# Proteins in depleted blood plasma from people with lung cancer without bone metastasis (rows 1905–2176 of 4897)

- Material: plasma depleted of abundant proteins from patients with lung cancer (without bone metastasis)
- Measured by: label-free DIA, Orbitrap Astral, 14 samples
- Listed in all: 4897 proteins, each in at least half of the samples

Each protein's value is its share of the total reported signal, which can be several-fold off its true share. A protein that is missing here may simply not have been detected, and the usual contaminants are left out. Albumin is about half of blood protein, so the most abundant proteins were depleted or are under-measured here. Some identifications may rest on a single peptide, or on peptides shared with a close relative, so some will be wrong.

| rank | gene | protein | abundance (ppm) | seen in |
| --- | --- | --- | --- | --- |
| 1905 | OSBP | Oxysterol-binding protein 1 | 45 | 14/14 |
| 1906 | DDB1 | DNA damage-binding protein 1 | 44 | 14/14 |
| 1907 | ARHGEF1 | Rho guanine nucleotide exchange factor 1 | 44 | 14/14 |
| 1908 | VPS25 | Vacuolar protein-sorting-associated protein 25 | 44 | 14/14 |
| 1909 | ETF1 | Eukaryotic peptide chain release factor subunit 1 | 44 | 14/14 |
| 1910 | ARHGAP4 | Rho GTPase-activating protein 4 | 44 | 14/14 |
| 1911 | ZNF609 | Zinc finger protein 609 | 44 | 14/14 |
| 1912 | EXOC1 | Exocyst complex component 1 | 44 | 14/14 |
| 1913 | NAPRT | Nicotinate phosphoribosyltransferase | 44 | 14/14 |
| 1914 | ALG1 | Chitobiosyldiphosphodolichol beta-mannosyltransferase | 44 | 14/14 |
| 1915 | MTCH1 | Mitochondrial carrier homolog 1 | 44 | 14/14 |
| 1916 | MARVELD1 | MARVEL domain-containing protein 1 | 44 | 14/14 |
| 1917 | CTSW | Cathepsin W | 44 | 14/14 |
| 1918 | SFT2D2 | Vesicle transport protein SFT2B | 44 | 14/14 |
| 1919 | ITGAV | Integrin alpha-V | 44 | 14/14 |
| 1920 | ACAD9 | Complex I assembly factor ACAD9, mitochondrial | 44 | 14/14 |
| 1921 | SCAMP4 | Secretory carrier-associated membrane protein 4 | 44 | 14/14 |
| 1922 | IGKJ1 | Immunoglobulin kappa joining 1 | 44 | 14/14 |
| 1923 | PLA2G4A | Cytosolic phospholipase A2 | 44 | 14/14 |
| 1924 | EDEM3 | ER degradation-enhancing alpha-mannosidase-like protein 3 | 44 | 14/14 |
| 1925 | RRP36 | Ribosomal RNA processing protein 36 homolog | 44 | 14/14 |
| 1926 | LTA4H | Leukotriene A-4 hydrolase | 44 | 14/14 |
| 1927 | PHKA2 | Phosphorylase b kinase regulatory subunit alpha, liver isoform | 44 | 14/14 |
| 1928 | FSTL1 | Follistatin-related protein 1 | 44 | 14/14 |
| 1929 | AHNAK | Neuroblast differentiation-associated protein AHNAK | 44 | 14/14 |
| 1930 | TRAPPC5 | Trafficking protein particle complex subunit 5 | 44 | 14/14 |
| 1931 | UBA3 | NEDD8-activating enzyme E1 catalytic subunit | 44 | 14/14 |
| 1932 | ABLIM3 | Actin-binding LIM protein 3 | 44 | 14/14 |
| 1933 | UXS1 | UDP-glucuronic acid decarboxylase 1 | 44 | 14/14 |
| 1934 | PMPCB | Mitochondrial-processing peptidase subunit beta | 44 | 14/14 |
| 1935 | FKBP3 | Peptidyl-prolyl cis-trans isomerase FKBP3 | 44 | 14/14 |
| 1936 | CCDC88A | Girdin | 44 | 14/14 |
| 1937 | IGF2BP2 | Insulin-like growth factor 2 mRNA-binding protein 2 | 44 | 14/14 |
| 1938 | ARHGEF7 | Rho guanine nucleotide exchange factor 7 | 44 | 14/14 |
| 1939 | YES1 | Tyrosine-protein kinase Yes | 44 | 14/14 |
| 1940 | PAPSS2 | Bifunctional 3'-phosphoadenosine 5'-phosphosulfate synthase 2 | 44 | 14/14 |
| 1941 | RILPL2 | RILP-like protein 2 | 43 | 14/14 |
| 1942 | DGKG | Diacylglycerol kinase gamma | 43 | 14/14 |
| 1943 | ABCE1 | ATP-binding cassette sub-family E member 1 | 43 | 14/14 |
| 1944 | NCLN | BOS complex subunit NCLN | 43 | 14/14 |
| 1945 | ANTXR1 | Anthrax toxin receptor 1 | 43 | 14/14 |
| 1946 | JAK2 | Tyrosine-protein kinase JAK2 | 43 | 14/14 |
| 1947 | SLC5A10 | Sodium/mannose cotransporter SLC5A10 | 43 | 14/14 |
| 1948 | KGD4 | Alpha-ketoglutarate dehydrogenase component 4 | 43 | 14/14 |
| 1949 | IRAG2 | Inositol 1,4,5-triphosphate receptor associated 2 | 43 | 14/14 |
| 1950 | TIPRL | TIP41-like protein | 43 | 14/14 |
| 1951 | STK38 | Serine/threonine-protein kinase 38 | 43 | 14/14 |
| 1952 | TM6SF1 | Transmembrane 6 superfamily member 1 | 43 | 14/14 |
| 1953 | MINK1 | Misshapen-like kinase 1 | 43 | 14/14 |
| 1954 | GHDC | GH3 domain-containing protein | 43 | 14/14 |
| 1955 | QDPR | Dihydropteridine reductase | 43 | 14/14 |
| 1956 | ALG5 | Dolichyl-phosphate beta-glucosyltransferase | 43 | 14/14 |
| 1957 | NIT1 | Deaminated glutathione amidase | 43 | 14/14 |
| 1958 | CPNE3 | Copine-3 | 43 | 14/14 |
| 1959 | SPECC1 | Cytospin-B | 43 | 14/14 |
| 1960 | YKT6 | Synaptobrevin homolog YKT6 | 43 | 14/14 |
| 1961 | FER | Tyrosine-protein kinase Fer | 43 | 14/14 |
| 1962 | MAN2A1 | Alpha-mannosidase 2 | 43 | 14/14 |
| 1963 | EIF5B | Eukaryotic translation initiation factor 5B | 43 | 14/14 |
| 1964 | COPZ1 | Coatomer subunit zeta-1 | 43 | 14/14 |
| 1965 | RAB3C | Ras-related protein Rab-3C | 43 | 14/14 |
| 1966 | STRIP2 | Striatin-interacting protein 2 | 43 | 14/14 |
| 1967 | EIF1AX | Eukaryotic translation initiation factor 1A, X-chromosomal | 43 | 14/14 |
| 1968 | UFD1 | Ubiquitin recognition factor in ER-associated degradation protein 1 | 43 | 14/14 |
| 1969 | ELAVL1 | ELAV-like protein 1 | 43 | 14/14 |
| 1970 | SOST | Sclerostin | 43 | 14/14 |
| 1971 | SLC25A10 | Mitochondrial dicarboxylate carrier | 43 | 14/14 |
| 1972 | CALCOCO1 | Calcium-binding and coiled-coil domain-containing protein 1 | 43 | 14/14 |
| 1973 | RPS19 | Small ribosomal subunit protein eS19 | 43 | 14/14 |
| 1974 | LNPEP | Leucyl-cystinyl aminopeptidase | 42 | 14/14 |
| 1975 | FKBP1A | Peptidyl-prolyl cis-trans isomerase FKBP1A | 42 | 14/14 |
| 1976 | KRTDAP | Keratinocyte differentiation-associated protein | 42 | 14/14 |
| 1977 | DDX1 | ATP-dependent RNA helicase DDX1 | 42 | 14/14 |
| 1978 | TARBP2 | RISC-loading complex subunit TARBP2 | 42 | 14/14 |
| 1979 | C2orf88 | Small membrane A-kinase anchor protein | 42 | 14/14 |
| 1980 | C3orf85 | Uncharacterized protein C3orf85 | 42 | 14/14 |
| 1981 | AK1 | Adenylate kinase isoenzyme 1 | 42 | 14/14 |
| 1982 | LRCH4 | Leucine-rich repeat and calponin homology domain-containing protein 4 | 42 | 14/14 |
| 1983 | ABCD3 | ATP-binding cassette sub-family D member 3 | 42 | 14/14 |
| 1984 | TRDMT1 | tRNA (cytosine(38)-C(5))-methyltransferase | 42 | 12/14 |
| 1985 | GCDH | Glutaryl-CoA dehydrogenase, mitochondrial | 42 | 14/14 |
| 1986 | MBL2 | Mannose-binding protein C | 42 | 14/14 |
| 1987 | ACAD8 | Isobutyryl-CoA dehydrogenase, mitochondrial | 42 | 14/14 |
| 1988 | CYP20A1 | Cytochrome P450 20A1 | 42 | 14/14 |
| 1989 | TRIP11 | Thyroid receptor-interacting protein 11 | 42 | 14/14 |
| 1990 | IGHV3-38 | Probable non-functional immunoglobulin heavy variable 3-38 | 42 | 14/14 |
| 1991 | ACSL1 | Long-chain-fatty-acid--CoA ligase 1 | 42 | 14/14 |
| 1992 | MGAT2 | Alpha-1,6-mannosyl-glycoprotein 2-beta-N-acetylglucosaminyltransferase | 42 | 14/14 |
| 1993 | ARMC10 | Armadillo repeat-containing protein 10 | 42 | 14/14 |
| 1994 | PDGFC | Platelet-derived growth factor C | 42 | 14/14 |
| 1995 | RPS4X | Small ribosomal subunit protein eS4, X isoform | 42 | 14/14 |
| 1996 | TOR1AIP2 | Torsin-1A-interacting protein 2 | 42 | 14/14 |
| 1997 | CAST | Calpastatin | 41 | 14/14 |
| 1998 | NDUFAB1 | Acyl carrier protein, mitochondrial | 41 | 14/14 |
| 1999 | CTSB | Cathepsin B | 41 | 14/14 |
| 2000 | SLC25A12 | Electrogenic aspartate/glutamate antiporter SLC25A12, mitochondrial | 41 | 14/14 |
| 2001 | SELENOT | Thioredoxin reductase-like selenoprotein T | 41 | 14/14 |
| 2002 | SPTLC2 | Serine palmitoyltransferase 2 | 41 | 14/14 |
| 2003 | PICALM | Phosphatidylinositol-binding clathrin assembly protein | 41 | 14/14 |
| 2004 | RAB5B | Ras-related protein Rab-5B | 41 | 14/14 |
| 2005 | PRPS1 | Ribose-phosphate pyrophosphokinase 1 | 41 | 14/14 |
| 2006 | PDHX | Pyruvate dehydrogenase protein X component, mitochondrial | 41 | 14/14 |
| 2007 | VARS1 | Valine--tRNA ligase | 41 | 14/14 |
| 2008 | STX18 | Syntaxin-18 | 41 | 14/14 |
| 2009 | VPS18 | Vacuolar protein sorting-associated protein 18 homolog | 41 | 14/14 |
| 2010 | GRHPR | Glyoxylate reductase/hydroxypyruvate reductase | 41 | 14/14 |
| 2011 | GNAS | Guanine nucleotide-binding protein G(s) subunit alpha isoforms short | 41 | 14/14 |
| 2012 | NDUFB5 | NADH dehydrogenase [ubiquinone] 1 beta subcomplex subunit 5, mitochondrial | 41 | 14/14 |
| 2013 | BNIP1 | Vesicle transport protein SEC20 | 41 | 14/14 |
| 2014 | PSMF1 | Proteasome inhibitor PI31 subunit | 41 | 14/14 |
| 2015 | EIF3A | Eukaryotic translation initiation factor 3 subunit A | 41 | 14/14 |
| 2016 | RIN3 | Ras and Rab interactor 3 | 41 | 14/14 |
| 2017 | NUDT16L1 | Tudor-interacting repair regulator protein | 41 | 14/14 |
| 2018 | UBA6 | Ubiquitin-like modifier-activating enzyme 6 | 41 | 14/14 |
| 2019 | DUSP23 | Dual specificity protein phosphatase 23 | 41 | 14/14 |
| 2020 | PPP6R1 | Serine/threonine-protein phosphatase 6 regulatory subunit 1 | 41 | 14/14 |
| 2021 | ARFGEF1 | Brefeldin A-inhibited guanine nucleotide-exchange protein 1 | 41 | 14/14 |
| 2022 | JPT2 | Jupiter microtubule associated homolog 2 | 41 | 14/14 |
| 2023 | EIF5 | Eukaryotic translation initiation factor 5 | 41 | 14/14 |
| 2024 | H3-7 | Histone H3-7 | 41 | 11/14 |
| 2025 | AIG1 | Androgen-induced gene 1 protein | 41 | 14/14 |
| 2026 | PSMD6 | 26S proteasome non-ATPase regulatory subunit 6 | 40 | 14/14 |
| 2027 | RHOT2 | Mitochondrial Rho GTPase 2 | 40 | 14/14 |
| 2028 | ERLIN1 | Erlin-1 | 40 | 14/14 |
| 2029 | PSMD12 | 26S proteasome non-ATPase regulatory subunit 12 | 40 | 14/14 |
| 2030 | IL6ST | Interleukin-6 receptor subunit beta | 40 | 14/14 |
| 2031 | SVEP1 | Sushi, von Willebrand factor type A, EGF and pentraxin domain-containing protein 1 | 40 | 14/14 |
| 2032 | IGLV2-23 | Immunoglobulin lambda variable 2-23 | 40 | 10/14 |
| 2033 | CD2AP | CD2-associated protein | 40 | 14/14 |
| 2034 | CD69 | Early activation antigen CD69 | 40 | 14/14 |
| 2035 | ARL2 | ADP-ribosylation factor-like protein 2 | 40 | 14/14 |
| 2036 | GALNT4 | Polypeptide N-acetylgalactosaminyltransferase 4 | 40 | 13/14 |
| 2037 | SMG8 | Nonsense-mediated mRNA decay factor SMG8 | 40 | 13/14 |
| 2038 | VAC14 | Protein VAC14 homolog | 40 | 14/14 |
| 2039 | VPS45 | Vacuolar protein sorting-associated protein 45 | 40 | 14/14 |
| 2040 | TXNRD2 | Thioredoxin reductase 2, mitochondrial | 40 | 14/14 |
| 2041 | CD99 | CD99 antigen | 40 | 14/14 |
| 2042 | RABGAP1 | Rab GTPase-activating protein 1 | 40 | 14/14 |
| 2043 | TAPT1 | Transmembrane anterior posterior transformation protein 1 homolog | 40 | 14/14 |
| 2044 | CRYZ | Quinone oxidoreductase | 40 | 14/14 |
| 2045 | EIF4A2 | Eukaryotic initiation factor 4A-II | 40 | 14/14 |
| 2046 | ERMP1 | Endoplasmic reticulum metallopeptidase 1 | 40 | 14/14 |
| 2047 | LDLRAP1 | Low density lipoprotein receptor adapter protein 1 | 40 | 14/14 |
| 2048 | UMPS | Uridine 5'-monophosphate synthase | 40 | 14/14 |
| 2049 | NRAS | GTPase NRas | 40 | 14/14 |
| 2050 | C2CD2L | Phospholipid transfer protein C2CD2L | 40 | 14/14 |
| 2051 | ABHD12 | Lysophosphatidylserine lipase ABHD12 | 40 | 14/14 |
| 2052 | LRCH3 | DISP complex protein LRCH3 | 40 | 14/14 |
| 2053 | FABP5 | Fatty acid-binding protein 5 | 40 | 14/14 |
| 2054 | HDLBP | Vigilin | 40 | 14/14 |
| 2055 | RPS24 | Small ribosomal subunit protein eS24 | 40 | 14/14 |
| 2056 | AGPAT2 | 1-acyl-sn-glycerol-3-phosphate acyltransferase beta | 40 | 14/14 |
| 2057 | PPP1R9B | Neurabin-2 | 40 | 14/14 |
| 2058 | DOCK11 | Dedicator of cytokinesis protein 11 | 40 | 14/14 |
| 2059 | WARS1 | Tryptophan--tRNA ligase, cytoplasmic | 39 | 14/14 |
| 2060 | DBI | Acyl-CoA-binding protein | 39 | 14/14 |
| 2061 | CDC42BPA | Serine/threonine-protein kinase MRCK alpha | 39 | 14/14 |
| 2062 | TANGO2 | Transport and Golgi organization protein 2 homolog | 39 | 14/14 |
| 2063 | ARAF | Serine/threonine-protein kinase A-Raf | 39 | 14/14 |
| 2064 | INPP5B | Type II inositol 1,4,5-trisphosphate 5-phosphatase | 39 | 14/14 |
| 2065 | GAS2L1 | GAS2-like protein 1 | 39 | 14/14 |
| 2066 | COL6A1 | Collagen alpha-1(VI) chain | 39 | 14/14 |
| 2067 | ANP32A | Acidic leucine-rich nuclear phosphoprotein 32 family member A | 39 | 14/14 |
| 2068 | SLC33A1 | Acetyl-coenzyme A transporter 1 | 39 | 14/14 |
| 2069 | CYB5A | Cytochrome b5 | 39 | 14/14 |
| 2070 | CEPT1 | Choline/ethanolaminephosphotransferase 1 | 39 | 14/14 |
| 2071 | CARMIL1 | F-actin-uncapping protein LRRC16A | 39 | 14/14 |
| 2072 | EIF3K | Eukaryotic translation initiation factor 3 subunit K | 39 | 14/14 |
| 2073 | EML4 | Echinoderm microtubule-associated protein-like 4 | 39 | 14/14 |
| 2074 | MICALL1 | MICAL-like protein 1 | 39 | 14/14 |
| 2075 | CPNE1 | Copine-1 | 39 | 14/14 |
| 2076 | FXN | Frataxin, mitochondrial | 39 | 14/14 |
| 2077 | DCTN3 | Dynactin subunit 3 | 39 | 14/14 |
| 2078 | ATP5MC1/ATP5MC3/ATP5MC2 | ATP synthase F(0) complex subunit C1, mitochondrial | 39 | 14/14 |
| 2079 | SMIM15 | Small integral membrane protein 15 | 39 | 11/14 |
| 2080 | GTF3C5 | General transcription factor 3C polypeptide 5 | 39 | 14/14 |
| 2081 | ACTR10 | Actin-related protein 10 | 39 | 14/14 |
| 2082 | TECR | Very-long-chain enoyl-CoA reductase | 39 | 14/14 |
| 2083 | CHST12 | Carbohydrate sulfotransferase 12 | 39 | 14/14 |
| 2084 | TMEM212 | Transmembrane protein 212 | 39 | 14/14 |
| 2085 | VMP1 | Vacuole membrane protein 1 | 39 | 13/14 |
| 2086 | FES | Tyrosine-protein kinase Fes/Fps | 39 | 14/14 |
| 2087 | BABAM2 | BRISC and BRCA1-A complex member 2 | 39 | 14/14 |
| 2088 | PRAP1 | Proline-rich acidic protein 1 | 39 | 14/14 |
| 2089 | NBAS | NBAS subunit of NRZ tethering complex | 39 | 14/14 |
| 2090 | VPS26B | Vacuolar protein sorting-associated protein 26B | 39 | 14/14 |
| 2091 | FGD4 | FYVE, RhoGEF and PH domain-containing protein 4 | 39 | 14/14 |
| 2092 | NMNAT3 | Nicotinamide/nicotinic acid mononucleotide adenylyltransferase 3 | 39 | 14/14 |
| 2093 | AUH | Methylglutaconyl-CoA hydratase, mitochondrial | 39 | 14/14 |
| 2094 | GRIPAP1 | GRIP1-associated protein 1 | 39 | 14/14 |
| 2095 | CLPX | ATP-dependent clpX-like chaperone, mitochondrial | 38 | 13/14 |
| 2096 | PTPRC | Receptor-type tyrosine-protein phosphatase C | 38 | 14/14 |
| 2097 | DST | Dystonin | 38 | 14/14 |
| 2098 | TOMM40 | Mitochondrial import receptor subunit TOM40 homolog | 38 | 14/14 |
| 2099 | TMEM167B | Protein kish-B | 38 | 13/14 |
| 2100 | RAB20 | Ras-related protein Rab-20 | 38 | 14/14 |
| 2101 | ELMO1 | Engulfment and cell motility protein 1 | 38 | 14/14 |
| 2102 | ALG11 | GDP-Man:Man(3)GlcNAc(2)-PP-Dol alpha-1,2-mannosyltransferase | 38 | 14/14 |
| 2103 | APLP2 | Amyloid beta precursor like protein 2 | 38 | 14/14 |
| 2104 | RUVBL1 | RuvB-like 1 | 38 | 14/14 |
| 2105 | SH3PXD2A | SH3 and PX domain-containing protein 2A | 38 | 14/14 |
| 2106 | KATNAL1 | Katanin p60 ATPase-containing subunit A-like 1 | 38 | 14/14 |
| 2107 | SCFD1 | Sec1 family domain-containing protein 1 | 38 | 14/14 |
| 2108 | MAT2A | S-adenosylmethionine synthase isoform type-2 | 38 | 14/14 |
| 2109 | MBP | Myelin basic protein | 38 | 14/14 |
| 2110 | SLC12A6 | Solute carrier family 12 member 6 | 38 | 14/14 |
| 2111 | GLRX3 | Glutaredoxin-3 | 38 | 14/14 |
| 2112 | EPN1 | Epsin-1 | 38 | 14/14 |
| 2113 | NID2 | Nidogen-2 | 38 | 14/14 |
| 2114 | EIF3J | Eukaryotic translation initiation factor 3 subunit J | 38 | 14/14 |
| 2115 | OSBPL8 | Oxysterol-binding protein-related protein 8 | 38 | 14/14 |
| 2116 | VCPIP1 | Deubiquitinating protein VCPIP1 | 38 | 14/14 |
| 2117 | RAB5A | Ras-related protein Rab-5A | 38 | 14/14 |
| 2118 | ANKRD30B | Ankyrin repeat domain-containing protein 30B | 38 | 14/14 |
| 2119 | DENND2C | DENN domain-containing protein 2C | 38 | 14/14 |
| 2120 | PSMD7 | 26S proteasome non-ATPase regulatory subunit 7 | 38 | 14/14 |
| 2121 | CCDC9B | Coiled-coil domain-containing protein 9B | 37 | 14/14 |
| 2122 | IMPA1 | Inositol monophosphatase 1 | 37 | 14/14 |
| 2123 | IGKV1-27 | Immunoglobulin kappa variable 1-27 | 37 | 14/14 |
| 2124 | CD37 | Leukocyte antigen CD37 | 37 | 14/14 |
| 2125 | MGST3 | Glutathione S-transferase 3, mitochondrial | 37 | 14/14 |
| 2126 | SFRP2 | Secreted frizzled-related protein 2 | 37 | 14/14 |
| 2127 | MAPKAPK3 | MAP kinase-activated protein kinase 3 | 37 | 14/14 |
| 2128 | NEK9 | Serine/threonine-protein kinase Nek9 | 37 | 14/14 |
| 2129 | SIGMAR1 | Sigma non-opioid intracellular receptor 1 | 37 | 14/14 |
| 2130 | NARS1 | Asparagine--tRNA ligase, cytoplasmic | 37 | 14/14 |
| 2131 | SLC30A9 | Proton-coupled zinc antiporter SLC30A9, mitochondrial | 37 | 14/14 |
| 2132 | PTPRB | Receptor-type tyrosine-protein phosphatase beta | 37 | 14/14 |
| 2133 | C2CD5 | C2 domain-containing protein 5 | 37 | 14/14 |
| 2134 | EPHX1 | Epoxide hydrolase 1 | 37 | 14/14 |
| 2135 | PMVK | Phosphomevalonate kinase | 37 | 14/14 |
| 2136 | IGHD | Immunoglobulin heavy constant delta | 37 | 10/14 |
| 2137 | CCR4 | C-C chemokine receptor type 4 | 37 | 14/14 |
| 2138 | TRHDE | Thyrotropin-releasing hormone-degrading ectoenzyme | 37 | 11/14 |
| 2139 | TNS1 | Tensin-1 | 37 | 14/14 |
| 2140 | SDF2L1 | Stromal cell-derived factor 2-like protein 1 | 37 | 14/14 |
| 2141 | SMS | Spermine synthase | 37 | 14/14 |
| 2142 | GSPT2 | Eukaryotic peptide chain release factor GTP-binding subunit ERF3B | 37 | 14/14 |
| 2143 | GALNT1 | Polypeptide N-acetylgalactosaminyltransferase 1 | 37 | 14/14 |
| 2144 | DENND4C | DENN domain-containing protein 4C | 37 | 14/14 |
| 2145 | PSMD5 | 26S proteasome non-ATPase regulatory subunit 5 | 37 | 14/14 |
| 2146 | INAFM2 | Putative transmembrane protein INAFM2 | 37 | 14/14 |
| 2147 | TBC1D9B | TBC1 domain family member 9B | 37 | 14/14 |
| 2148 | TRIM21 | E3 ubiquitin-protein ligase TRIM21 | 37 | 14/14 |
| 2149 | FBN1 | Fibrillin-1 | 37 | 14/14 |
| 2150 | TXNRD1 | Thioredoxin reductase 1, cytoplasmic | 37 | 14/14 |
| 2151 | RAB3A | Ras-related protein Rab-3A | 37 | 14/14 |
| 2152 | GNB5 | Guanine nucleotide-binding protein subunit beta-5 | 37 | 14/14 |
| 2153 | HEXB | Beta-hexosaminidase subunit beta | 37 | 14/14 |
| 2154 | TMEM97 | Sigma intracellular receptor 2 | 37 | 14/14 |
| 2155 | PTPN7 | Tyrosine-protein phosphatase non-receptor type 7 | 37 | 14/14 |
| 2156 | H2BC26 | Histone H2B type 3-B | 36 | 9/14 |
| 2157 | PSMC6 | 26S proteasome regulatory subunit 10B | 36 | 14/14 |
| 2158 | TMEM165 | Putative divalent cation/proton antiporter TMEM165 | 36 | 14/14 |
| 2159 | SH3GLB2 | Endophilin-B2 | 36 | 14/14 |
| 2160 | ANO10 | Anoctamin-10 | 36 | 14/14 |
| 2161 | CLEC11A | C-type lectin domain family 11 member A | 36 | 14/14 |
| 2162 | PEX14 | Peroxisomal membrane protein PEX14 | 36 | 14/14 |
| 2163 | NUDT2 | Bis(5'-nucleosyl)-tetraphosphatase [asymmetrical] | 36 | 14/14 |
| 2164 | FDXR | NADPH:adrenodoxin oxidoreductase, mitochondrial | 36 | 14/14 |
| 2165 | GNL1 | Guanine nucleotide-binding protein-like 1 | 36 | 14/14 |
| 2166 | VAT1 | Synaptic vesicle membrane protein VAT-1 homolog | 36 | 14/14 |
| 2167 | OTULIN | Ubiquitin thioesterase otulin | 36 | 13/14 |
| 2168 | TUBB6 | Tubulin beta-6 chain | 36 | 14/14 |
| 2169 | IGLV6-57 | Immunoglobulin lambda variable 6-57 | 36 | 14/14 |
| 2170 | ISOC2 | Isochorismatase domain-containing protein 2 | 36 | 14/14 |
| 2171 | ADAMTSL4 | ADAMTS-like protein 4 | 36 | 14/14 |
| 2172 | MT-ND4 | NADH-ubiquinone oxidoreductase chain 4 | 36 | 14/14 |
| 2173 | IGLV5-39 | Immunoglobulin lambda variable 5-39 | 36 | 14/14 |
| 2174 | VPS33B | Vacuolar protein sorting-associated protein 33B | 36 | 14/14 |
| 2175 | BANK1 | B-cell scaffold protein with ankyrin repeats | 36 | 14/14 |
| 2176 | DNPEP | Aspartyl aminopeptidase | 36 | 14/14 |